== Protein content of large extracellular vesicles from unstimulated human 16HBE14o- bronchial epithelial cells [1-291 of 1164] ==

Large extracellular vesicles, the microvesicle-sized population, were collected from untreated human 16HBE14o- bronchial epithelial cells grown on Transwell filters and profiled by label-free proteomics. In the wider experiment they are the baseline for vesicles from cells stimulated with poly(I:C), a synthetic double-stranded RNA that activates TLR3-driven antiviral signalling. Large and small vesicles were profiled separately.

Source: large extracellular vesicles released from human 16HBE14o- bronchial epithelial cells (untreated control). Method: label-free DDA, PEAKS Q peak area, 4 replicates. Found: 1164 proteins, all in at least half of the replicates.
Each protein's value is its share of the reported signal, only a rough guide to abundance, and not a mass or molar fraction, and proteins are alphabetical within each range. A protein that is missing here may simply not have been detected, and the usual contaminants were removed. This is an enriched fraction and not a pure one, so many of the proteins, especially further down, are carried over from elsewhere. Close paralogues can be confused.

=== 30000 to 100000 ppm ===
  ANXA2, Annexin A2 [P07355] | known location: secreted and extracellular space
  GAPDH, Glyceraldehyde-3-phosphate dehydrogenase [P04406] | known location: cytoplasm and cytosol
  KRT8, Keratin, type II cytoskeletal 8 [P05787] | known location: cytoplasm and nucleus
  VAT1, Synaptic vesicle membrane protein VAT-1 homolog [Q99536] | known location: cytoplasm and mitochondrion

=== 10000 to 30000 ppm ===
  ALDOA, Fructose-bisphosphate aldolase A [P04075] | known location: cytoplasm and myofibril
  ANXA1, Annexin A1 [P04083] | known location: nucleus and cytoplasm
  CFL1, Cofilin-1 [P23528] | known location: nucleus and cytoplasm
  ENO1, Alpha-enolase [P06733] | known location: cytoplasm and cell membrane
  EZR, Ezrin [P15311] | known location: apical cell membrane and cell projection
  FLNB, Filamin-B [O75369] | known location: cytoplasm and cell cortex
  HSP90AB1, Heat shock protein HSP 90-beta [P08238] | known location: cytoplasm and melanosome
  HSPA8, Heat shock cognate 71 kDa protein [P11142] | known location: cytoplasm and melanosome
  KRT18, Keratin, type I cytoskeletal 18 [P05783] | known location: nucleus and cytoplasm
  LDHA, L-lactate dehydrogenase A chain [P00338] | known location: cytoplasm
  PKM, Pyruvate kinase PKM [P14618] | known location: cytoplasm and nucleus
  PPIA, Peptidyl-prolyl cis-trans isomerase A [P62937] | known location: cytoplasm and secreted
  S100A11, Protein S100-A11 [P31949] | known location: cytoplasm and nucleus
  TPI1, Triosephosphate isomerase [P60174] | known location: cytoplasm

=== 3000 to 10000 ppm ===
  ACTN4, Alpha-actinin-4 [O43707] | known location: nucleus and cytoplasm
  AHNAK, Neuroblast differentiation-associated protein AHNAK [Q09666] | known location: nucleus
  ANXA3, Annexin A3 [P12429]
  ANXA5, Annexin A5 [P08758]
  ATP1A1, Sodium/potassium-transporting ATPase subunit alpha-1 [P05023] | known location: cell membrane and basolateral cell membrane
  CAP1, Adenylyl cyclase-associated protein 1 [Q01518] | known location: cell membrane
  CLIC1, Chloride intracellular channel protein 1 [O00299] | known location: nucleus and cytoplasm
  CLTC, Clathrin heavy chain 1 [Q00610] | known location: cytoplasmic vesicle membrane and membrane
  CTSD, Cathepsin D [P07339] | known location: lysosome and melanosome
  EEF1A1, Elongation factor 1-alpha 1 [P68104] | known location: cytoplasm and nucleus
  EEF1G, Elongation factor 1-gamma [P26641]
  EEF2, Elongation factor 2 [P13639] | known location: cytoplasm and nucleus
  FLNA, Filamin-A [P21333] | known location: cytoplasm and cell cortex
  FN1, Fibronectin [P02751] | known location: secreted and extracellular space
  GSTP1, Glutathione S-transferase P [P09211] | known location: cytoplasm and mitochondrion
  H2AC14, Histone H2A type 1-J [Q99878] | known location: nucleus and chromosome
  H4C1, Histone H4 [P62805] | known location: nucleus and chromosome
  HSP90AA1, Heat shock protein HSP 90-alpha [P07900] | known location: nucleus and cytoplasm
  HSP90B1, Endoplasmin [P14625] | known location: endoplasmic reticulum and sarcoplasmic reticulum lumen
  HSPA1A, Heat shock 70 kDa protein 1A [P0DMV8] | known location: cytoplasm and nucleus
  HSPA5, Endoplasmic reticulum chaperone BiP [P11021] | known location: endoplasmic reticulum and melanosome
  HSPB1, Heat shock protein beta-1 [P04792] | known location: cytoplasm and nucleus
  ICAM1, Intercellular adhesion molecule 1 [P05362] | known location: membrane
  IGFBP3, Insulin-like growth factor-binding protein 3 [P17936] | known location: secreted and nucleus
  IQGAP1, Ras GTPase-activating-like protein IQGAP1 [P46940] | known location: cell membrane and nucleus
  KRT19, Keratin, type I cytoskeletal 19 [P08727]
  MARCKS, Myristoylated alanine-rich C-kinase substrate [P29966] | known location: cell membrane and cytoplasm
  MYH9, Myosin-9 [P35579] | known location: cytoplasm and cytoskeleton
  NCL, Nucleolin [P19338] | known location: nucleus and nucleolus
  PAFAH1B3, Platelet-activating factor acetylhydrolase IB subunit alpha1 [Q15102] | known location: cytoplasm
  PCNA, Proliferating cell nuclear antigen [P12004] | known location: nucleus
  PDIA3, Protein disulfide-isomerase A3 [P30101] | known location: endoplasmic reticulum and melanosome
  PFN1, Profilin-1 [P07737] | known location: cytoplasm and cytoskeleton
  PRDX5, Peroxiredoxin-5, mitochondrial [P30044] | known location: mitochondrion and cytoplasm
  PRDX6, Peroxiredoxin-6 [P30041] | known location: cytoplasm and lysosome
  RPLP2, Large ribosomal subunit protein P2 [P05387]
  RPS27A, Ubiquitin-ribosomal protein eS31 fusion protein [P62979] | known location: cytoplasm and nucleus
  RSL1D1, Ribosomal L1 domain-containing protein 1 [O76021] | known location: nucleus and nucleolus
  SFN, 14-3-3 protein sigma [P31947] | known location: cytoplasm and nucleus
  STIP1, Stress-induced-phosphoprotein 1 [P31948] | known location: cytoplasm and nucleus
  TACSTD2, Tumor-associated calcium signal transducer 2 [P09758] | known location: membrane
  TGM2, Protein-glutamine gamma-glutamyltransferase 2 [P21980] | known location: cytoplasm and cytosol
  TUBB, Tubulin beta chain [P07437] | known location: cytoplasm and cytoskeleton
  YWHAE, 14-3-3 protein epsilon [P62258] | known location: nucleus and cytoplasm
  YWHAZ, 14-3-3 protein zeta/delta [P63104] | known location: cytoplasm and melanosome

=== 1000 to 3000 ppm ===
  ACAT2, Acetyl-CoA acetyltransferase, cytosolic [Q9BWD1] | known location: cytoplasm and cytosol
  ACTB, Actin, cytoplasmic 1 [P60709] | known location: cytoplasm and cytoskeleton
  ACTG1, Actin, cytoplasmic 2 [P63261] | known location: cytoplasm and cytoskeleton
  ACTN1, Alpha-actinin-1 [P12814] | known location: cytoplasm and cytoskeleton
  AHCY, Adenosylhomocysteinase [P23526] | known location: cytoplasm and melanosome
  ALPP, Alkaline phosphatase, placental type [P05187] | known location: cell membrane
  ARF3, ADP-ribosylation factor 3 [P61204] | known location: Golgi and cytoplasm
  ATIC, Bifunctional purine biosynthesis protein ATIC [P31939] | known location: cytoplasm and cytosol
  CALR, Calreticulin [P27797] | known location: endoplasmic reticulum and cytoplasm
  CAPG, Macrophage-capping protein [P40121] | known location: nucleus and cytoplasm
  CAPN1, Calpain-1 catalytic subunit [P07384] | known location: cytoplasm and cell membrane
  CAPN2, Calpain-2 catalytic subunit [P17655] | known location: cytoplasm and cell membrane
  CAPNS1, Calpain small subunit 1 [P04632] | known location: cytoplasm and cell membrane
  CCT2, T-complex protein 1 subunit beta [P78371] | known location: cytoplasm
  CCT3, T-complex protein 1 subunit gamma [P49368] | known location: cytoplasm
  CCT4, T-complex protein 1 subunit delta [P50991] | known location: cytoplasm and melanosome
  CCT6A, T-complex protein 1 subunit zeta [P40227] | known location: cytoplasm
  CCT7, T-complex protein 1 subunit eta [Q99832] | known location: cytoplasm
  CCT8, T-complex protein 1 subunit theta [P50990] | known location: cytoplasm and cytoskeleton
  CD9, CD9 antigen [P21926] | known location: cell membrane and membrane
  CDC42, Cell division control protein 42 homolog [P60953] | known location: cell membrane and cytoplasm
  CLIC4, Chloride intracellular channel protein 4 [Q9Y696] | known location: cytoplasm and cytoskeleton
  CSE1L, Exportin-2 [P55060] | known location: cytoplasm and nucleus
  CTNNA1, Catenin alpha-1 [P35221] | known location: cytoplasm and cytoskeleton
  DHX9, ATP-dependent RNA helicase A [Q08211] | known location: nucleus and nucleoplasm
  DPP4, Dipeptidyl peptidase 4 [P27487] | known location: secreted and cell membrane
  DSP, Desmoplakin [P15924] | known location: cell junction and desmosome
  DYNC1H1, Cytoplasmic dynein 1 heavy chain 1 [Q14204] | known location: cytoplasm and cytoskeleton
  EEF1A2, Elongation factor 1-alpha 2 [Q05639] | known location: endoplasmic reticulum
  EEF1B2, Elongation factor 1-beta [P24534]
  EEF1D, Elongation factor 1-delta [P29692] | known location: nucleus
  EIF5A, Eukaryotic translation initiation factor 5A-1 [P63241] | known location: cytoplasm and nucleus
  ERO1A, ERO1-like protein alpha [Q96HE7] | known location: endoplasmic reticulum and Golgi
  F11R, Junctional adhesion molecule A [Q9Y624] | known location: cell junction and tight junction
  FASN, Fatty acid synthase [P49327] | known location: cytoplasm and melanosome
  GANAB, Neutral alpha-glucosidase AB [Q14697] | known location: endoplasmic reticulum and Golgi
  GPI, Glucose-6-phosphate isomerase [P06744] | known location: cytoplasm and secreted
  GSN, Gelsolin [P06396] | known location: cytoplasm and cytoskeleton
  HNRNPA1, Heterogeneous nuclear ribonucleoprotein A1 [P09651] | known location: nucleus and cytoplasm
  HNRNPA2B1, Heterogeneous nuclear ribonucleoproteins A2/B1 [P22626] | known location: nucleus and nucleoplasm
  HNRNPA3, Heterogeneous nuclear ribonucleoprotein A3 [P51991] | known location: nucleus
  HNRNPC, Heterogeneous nuclear ribonucleoproteins C1/C2 [P07910] | known location: nucleus
  HNRNPD, Heterogeneous nuclear ribonucleoprotein D0 [Q14103] | known location: nucleus and cytoplasm
  HNRNPK, Heterogeneous nuclear ribonucleoprotein K [P61978] | known location: cytoplasm and nucleus
  HNRNPU, Heterogeneous nuclear ribonucleoprotein U [Q00839] | known location: nucleus and chromosome
  HSPA4, Heat shock 70 kDa protein 4 [P34932] | known location: cytoplasm
  HSPE1, 10 kDa heat shock protein, mitochondrial [P61604] | known location: mitochondrion
  ITGAV, Integrin alpha-V [P06756] | known location: cell membrane and cell junction
  ITGB1, Integrin beta-1 [P05556] | known location: cell membrane and cell projection
  JUP, Junction plakoglobin [P14923] | known location: cell junction and adherens junction
  KPNB1, Importin subunit beta-1 [Q14974] | known location: cytoplasm and nucleus
  KRT7, Keratin, type II cytoskeletal 7 [P08729] | known location: cytoplasm
  LDHB, L-lactate dehydrogenase B chain [P07195] | known location: cytoplasm and mitochondrion
  LGALS1, Galectin-1 [P09382] | known location: secreted and extracellular space
  LGALS3BP, Galectin-3-binding protein [Q08380] | known location: secreted and extracellular space
  LMNA, Prelamin-A/C [P02545] | known location: nucleus and nucleoplasm
  LMNB1, Lamin-B1 [P20700] | known location: nucleus
  MAL2, Protein MAL2 [Q969L2] | known location: cell membrane and apical cell membrane
  MIF, Macrophage migration inhibitory factor [P14174] | known location: secreted and cytoplasm
  MYL12A, Myosin regulatory light chain 12A [P19105]
  MYOF, Myoferlin [Q9NZM1] | known location: cell membrane and nucleus
  NPEPPS, Puromycin-sensitive aminopeptidase [P55786] | known location: cytoplasm and cytosol
  NPM1, Nucleophosmin [P06748] | known location: nucleus and nucleolus
  P4HB, Protein disulfide-isomerase [P07237] | known location: endoplasmic reticulum and melanosome
  PA2G4, Proliferation-associated protein 2G4 [Q9UQ80] | known location: cytoplasm and nucleus
  PARK7, Parkinson disease protein 7 [Q99497] | known location: cell membrane and cytoplasm
  PDIA4, Protein disulfide-isomerase A4 [P13667] | known location: endoplasmic reticulum and melanosome
  PDIA6, Protein disulfide-isomerase A6 [Q15084] | known location: endoplasmic reticulum and cell membrane
  PGK1, Phosphoglycerate kinase 1 [P00558] | known location: cytoplasm and cytosol
  PHGDH, D-3-phosphoglycerate dehydrogenase [O43175]
  PLS3, Plastin-3 [P13797] | known location: cytoplasm
  PPP2R1A, Serine/threonine-protein phosphatase 2A 65 kDa regulatory subunit A alpha isoform [P30153] | known location: cytoplasm and nucleus
  PRDX1, Peroxiredoxin-1 [Q06830] | known location: cytoplasm and melanosome
  PSMA1, Proteasome subunit alpha type-1 [P25786] | known location: cytoplasm and nucleus
  PSME1, Proteasome activator complex subunit 1 [Q06323]
  PSME2, Proteasome activator complex subunit 2 [Q9UL46]
  PTBP1, Polypyrimidine tract-binding protein 1 [P26599] | known location: nucleus
  PTMA, Prothymosin alpha [P06454] | known location: nucleus
  RAB7A, Ras-related protein Rab-7a [P51149] | known location: cytoplasmic vesicle and phagosome membrane
  RACK1, Small ribosomal subunit protein RACK1 [P63244] | known location: cell membrane and cytoplasm
  RAN, GTP-binding nuclear protein Ran [P62826] | known location: nucleus and cytoplasm
  RPL13, Large ribosomal subunit protein eL13 [P26373] | known location: cytoplasm
  RPL5, Large ribosomal subunit protein uL18 [P46777] | known location: cytoplasm and nucleus
  RPLP0, Large ribosomal subunit protein uL10 [P05388] | known location: nucleus and cytoplasm
  RPS19, Small ribosomal subunit protein eS19 [P39019] | known location: cytoplasm and nucleus
  RPS21, Small ribosomal subunit protein eS21 [P63220] | known location: cytoplasm and cytosol
  RPS28, Small ribosomal subunit protein eS28 [P62857] | known location: cytoplasm and cytosol
  RPS3, Small ribosomal subunit protein uS3 [P23396] | known location: cytoplasm and nucleus
  RPS3A, Small ribosomal subunit protein eS1 [P61247] | known location: cytoplasm and nucleus
  RPS4X, Small ribosomal subunit protein eS4, X isoform [P62701] | known location: cytoplasm and nucleus
  RPS5, Small ribosomal subunit protein uS7 [P46782] | known location: cytoplasm and nucleus
  RPS6, Small ribosomal subunit protein eS6 [P62753] | known location: cytoplasm and nucleus
  RPSA, Small ribosomal subunit protein uS2 [P08865] | known location: cell membrane and cytoplasm
  S100A10, Protein S100-A10 [P60903]
  S100A6, Protein S100-A6 [P06703] | known location: nucleus and cytoplasm
  SET, Protein SET [Q01105] | known location: cytoplasm and cytosol
  SLC2A3, Solute carrier family 2, facilitated glucose transporter member 3 [P11169] | known location: cell membrane and perikaryon
  SMC3, Structural maintenance of chromosomes protein 3 [Q9UQE7] | known location: nucleus and chromosome
  SPTAN1, Spectrin alpha chain, non-erythrocytic 1 [Q13813] | known location: cytoplasm and cytoskeleton
  ST13, Hsc70-interacting protein [P50502] | known location: cytoplasm
  STMN1, Stathmin [P16949] | known location: cytoplasm and cytoskeleton
  TAGLN2, Transgelin-2 [P37802]
  TCP1, T-complex protein 1 subunit alpha [P17987] | known location: cytoplasm and cytosol
  TFRC, Transferrin receptor protein 1 [P02786] | known location: cell membrane and melanosome
  THBS1, Thrombospondin-1 [P07996] | known location: secreted and cell surface
  UBA1, Ubiquitin-like modifier-activating enzyme 1 [P22314] | known location: cytoplasm and mitochondrion
  VCL, Vinculin [P18206] | known location: cell membrane and cell junction
  VCP, Transitional endoplasmic reticulum ATPase [P55072] | known location: cytoplasm and cytosol
  WDR1, WD repeat-containing protein 1 [O75083] | known location: cytoplasm and cytoskeleton
  YWHAB, 14-3-3 protein beta/alpha [P31946] | known location: cytoplasm and melanosome
  YWHAQ, 14-3-3 protein theta [P27348] | known location: cytoplasm

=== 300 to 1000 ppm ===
  AARS1, Alanine--tRNA ligase, cytoplasmic [P49588] | known location: cytoplasm and nucleus
  ACLY, ATP-citrate synthase [P53396] | known location: cytoplasm and cytosol
  ALDOC, Fructose-bisphosphate aldolase C [P09972]
  ANXA4, Annexin A4 [P09525] | known location: zymogen granule membrane
  APOE, Apolipoprotein E [P02649] | known location: secreted and extracellular space
  B2M, Beta-2-microglobulin [P61769] | known location: secreted and cell surface
  C3, Complement C3 [P01024] | known location: secreted and cell surface
  CALM2, Calmodulin-2 [P0DP24] | known location: cytoplasm and cytoskeleton
  CAND1, Cullin-associated NEDD8-dissociated protein 1 [Q86VP6] | known location: cytoplasm and nucleus
  CAPZA1, F-actin-capping protein subunit alpha-1 [P52907] | known location: cytoplasm and cytoskeleton
  CAST, Calpastatin [P20810]
  CCT5, T-complex protein 1 subunit epsilon [P48643] | known location: cytoplasm and cytoskeleton
  CD109, CD109 antigen [Q6YHK3] | known location: cell membrane
  CD55, Complement decay-accelerating factor [P08174] | known location: cell membrane and secreted
  CHMP4B, Charged multivesicular body protein 4b [Q9H444] | known location: cytoplasm and cytosol
  CLDN1, Claudin-1 [O95832] | known location: cell junction and tight junction
  CPNE1, Copine-1 [Q99829] | known location: nucleus and cytoplasm
  CSTB, Cystatin-B [P04080] | known location: cytoplasm and nucleus
  CTNNB1, Catenin beta-1 [P35222] | known location: cytoplasm and nucleus
  CTTN, Src substrate cortactin [Q14247] | known location: cytoplasm and cytoskeleton
  DDX17, Probable ATP-dependent RNA helicase DDX17 [Q92841] | known location: nucleus and nucleolus
  DNAJB1, DnaJ homolog subfamily B member 1 [P25685] | known location: cytoplasm and nucleus
  DPP3, Dipeptidyl peptidase 3 [Q9NY33] | known location: cytoplasm and cytosol
  DSTN, Destrin [P60981]
  EHD1, EH domain-containing protein 1 [Q9H4M9] | known location: recycling endosome membrane and early endosome membrane
  EIF2S3, Eukaryotic translation initiation factor 2 subunit 3 [P41091] | known location: cytoplasm and cytosol
  EIF4A1, Eukaryotic initiation factor 4A-I [P60842] | known location: cytoplasm and perinuclear region
  EIF6, Eukaryotic translation initiation factor 6 [P56537] | known location: cytoplasm and nucleus
  EPCAM, Epithelial cell adhesion molecule [P16422] | known location: lateral cell membrane and cell junction
  FABP5, Fatty acid-binding protein 5 [Q01469] | known location: cytoplasm and nucleus
  GPRC5A, Retinoic acid-induced protein 3 [Q8NFJ5] | known location: cell membrane and cytoplasmic vesicle membrane
  H2BC12, Histone H2B type 1-K [O60814] | known location: nucleus and chromosome
  HMGB1, High mobility group protein B1 [P09429] | known location: nucleus and chromosome
  HSPA9, Stress-70 protein, mitochondrial [P38646] | known location: mitochondrion and nucleus
  ITGA2, Integrin alpha-2 [P17301] | known location: membrane
  ITGB6, Integrin beta-6 [P18564] | known location: cell membrane and cell junction
  ITPRID1, Protein ITPRID1 [Q6ZRS4]
  LASP1, LIM and SH3 domain protein 1 [Q14847] | known location: cytoplasm and cell cortex
  MDH2, Malate dehydrogenase, mitochondrial [P40926] | known location: mitochondrion
  MSLN, Mesothelin [Q13421] | known location: cell membrane and Golgi
  MTHFD1, C-1-tetrahydrofolate synthase, cytoplasmic [P11586] | known location: cytoplasm
  MYH14, Myosin-14 [Q7Z406]
  MYL6, Myosin light polypeptide 6 [P60660]
  NT5E, 5'-nucleotidase [P21589] | known location: cell membrane
  PAICS, Bifunctional phosphoribosylaminoimidazole carboxylase/phosphoribosylaminoimidazole succinocarboxamide synthetase [P22234]
  PCBP1, Poly(rC)-binding protein 1 [Q15365] | known location: nucleus and cytoplasm
  PDLIM1, PDZ and LIM domain protein 1 [O00151] | known location: cytoplasm and cytoskeleton
  PEBP1, Phosphatidylethanolamine-binding protein 1 [P30086] | known location: cytoplasm
  PGAM1, Phosphoglycerate mutase 1 [P18669]
  PGM1, Phosphoglucomutase-1 [P36871] | known location: cytoplasm
  PHPT1, 14 kDa phosphohistidine phosphatase [Q9NRX4] | known location: cytoplasm
  PNP, Purine nucleoside phosphorylase [P00491] | known location: cytoplasm
  POLR2A, DNA-directed RNA polymerase II subunit RPB1 [P24928] | known location: nucleus and cytoplasm
  PPA1, Inorganic pyrophosphatase [Q15181] | known location: cytoplasm
  PPIB, Peptidyl-prolyl cis-trans isomerase B [P23284] | known location: virion and endoplasmic reticulum
  PRDX2, Peroxiredoxin-2 [P32119] | known location: cytoplasm
  PRMT1, Protein arginine N-methyltransferase 1 [Q99873] | known location: nucleus and nucleoplasm
  PSAP, Prosaposin [P07602] | known location: lysosome and secreted
  PSMA4, Proteasome subunit alpha type-4 [P25789] | known location: cytoplasm and nucleus
  PSMA5, Proteasome subunit alpha type-5 [P28066] | known location: cytoplasm and nucleus
  PSMA7, Proteasome subunit alpha type-7 [O14818] | known location: cytoplasm and nucleus
  RAB11A, Ras-related protein Rab-11A [P62491] | known location: cell membrane and endosome membrane
  RAB11B, Ras-related protein Rab-11B [Q15907] | known location: recycling endosome membrane and cytoplasmic vesicle
  RAB1B, Ras-related protein Rab-1B [Q9H0U4] | known location: cytoplasm and membrane
  RAB6A, Ras-related protein Rab-6A [P20340] | known location: Golgi and cytoplasmic vesicle
  RAD23B, UV excision repair protein RAD23 homolog B [P54727] | known location: nucleus and cytoplasm
  RANBP1, Ran-specific GTPase-activating protein [P43487]
  RHOA, Transforming protein RhoA [P61586] | known location: cell membrane and cytoplasm
  RPL12, Large ribosomal subunit protein uL11 [P30050] | known location: cytoplasm
  RPL18, Large ribosomal subunit protein eL18 [Q07020] | known location: cytoplasm and cytosol
  RPL22, Large ribosomal subunit protein eL22 [P35268] | known location: cytoplasm
  RPL23A, Large ribosomal subunit protein uL23 [P62750] | known location: cytoplasm and nucleus
  RPL27, Large ribosomal subunit protein eL27 [P61353] | known location: cytoplasm and cytosol
  RPL4, Large ribosomal subunit protein uL4 [P36578] | known location: cytoplasm
  RPL6, Large ribosomal subunit protein eL6 [Q02878] | known location: cytoplasm and cytosol
  RPL7A, Large ribosomal subunit protein eL8 [P62424] | known location: cytoplasm
  RPL8, Large ribosomal subunit protein uL2 [P62917] | known location: cytoplasm
  RPS11, Small ribosomal subunit protein uS17 [P62280] | known location: cytoplasm and nucleus
  RPS12, Small ribosomal subunit protein eS12 [P25398] | known location: cytoplasm and nucleus
  RPS14, Small ribosomal subunit protein uS11 [P62263] | known location: cytoplasm and nucleus
  RPS16, Small ribosomal subunit protein uS9 [P62249] | known location: cytoplasm and nucleus
  RPS17, Small ribosomal subunit protein eS17 [P08708] | known location: cytoplasm and nucleus
  RPS18, Small ribosomal subunit protein uS13 [P62269] | known location: cytoplasm
  RPS2, Small ribosomal subunit protein uS5 [P15880] | known location: cytoplasm and nucleus
  RPS25, Small ribosomal subunit protein eS25 [P62851] | known location: cytoplasm
  RPS7, Small ribosomal subunit protein eS7 [P62081] | known location: cytoplasm and cytoskeleton
  RPS8, Small ribosomal subunit protein eS8 [P62241] | known location: cytoplasm and membrane
  RPS9, Small ribosomal subunit protein uS4 [P46781] | known location: cytoplasm and nucleus
  SDC4, Syndecan-4 [P31431] | known location: membrane and secreted
  SERBP1, SERPINE1 mRNA-binding protein 1 [Q8NC51] | known location: cytoplasm and nucleus
  SFPQ, Splicing factor, proline- and glutamine-rich [P23246] | known location: nucleus and cytoplasm
  SLC1A5, Neutral amino acid transporter B(0) [Q15758] | known location: cell membrane and melanosome
  SLC2A1, Solute carrier family 2, facilitated glucose transporter member 1 [P11166] | known location: cell membrane and melanosome
  SLC3A2, Amino acid transporter heavy chain SLC3A2 [P08195] | known location: apical cell membrane and cell membrane
  SND1, Staphylococcal nuclease domain-containing protein 1 [Q7KZF4] | known location: cytoplasm and nucleus
  SNRPD2, Small nuclear ribonucleoprotein Sm D2 [P62316] | known location: cytoplasm and cytosol
  SRSF3, Serine/arginine-rich splicing factor 3 [P84103] | known location: nucleus and cytoplasm
  SUB1, Activated RNA polymerase II transcriptional coactivator p15 [P53999] | known location: nucleus
  SUPT16H, FACT complex subunit SPT16 [Q9Y5B9] | known location: nucleus and chromosome
  SYNCRIP, Heterogeneous nuclear ribonucleoprotein Q [O60506] | known location: cytoplasm and microsome
  TALDO1, Transaldolase [P37837] | known location: nucleus and cytoplasm
  TKT, Transketolase [P29401]
  TLN1, Talin-1 [Q9Y490] | known location: cell projection and ruffle membrane
  TMSB10, Thymosin beta-10 [P63313] | known location: cytoplasm and cytoskeleton
  TMSB4X, Thymosin beta-4 [P62328] | known location: cytoplasm and cytoskeleton
  TPD52, Tumor protein D52 [P55327]
  TPD52L2, Tumor protein D54 [O43399]
  TPM4, Tropomyosin alpha-4 chain [P67936] | known location: cytoplasm and cytoskeleton
  TRIM28, Transcription intermediary factor 1-beta [Q13263] | known location: nucleus
  TUBA4A, Tubulin alpha-4A chain [P68366] | known location: cytoplasm and cytoskeleton
  TUBB4B, Tubulin beta-4B chain [P68371] | known location: cytoplasm and cytoskeleton
  TXN, Thioredoxin [P10599] | known location: nucleus and cytoplasm
  UCHL1, Ubiquitin carboxyl-terminal hydrolase isozyme L1 [P09936] | known location: cytoplasm and endoplasmic reticulum
  USP14, Ubiquitin carboxyl-terminal hydrolase 14 [P54578] | known location: cytoplasm and cell membrane
  VTA1, Vacuolar protein sorting-associated protein VTA1 homolog [Q9NP79] | known location: cytoplasm and endosome membrane
  YWHAG, 14-3-3 protein gamma [P61981] | known location: cytoplasm and cytosol
  YWHAH, 14-3-3 protein eta [Q04917]

Membrane-binding and cortical cytoskeleton proteins are prominent. These include annexins A1, A2, A3 and A5, S100-A11, ezrin, filamins and the epithelial keratins 8, 18 and 19, consistent with vesicles that bud from the plasma membrane. Glycolytic enzymes such as GAPDH, PKM, alpha-enolase and aldolase A are also among the most abundant proteins.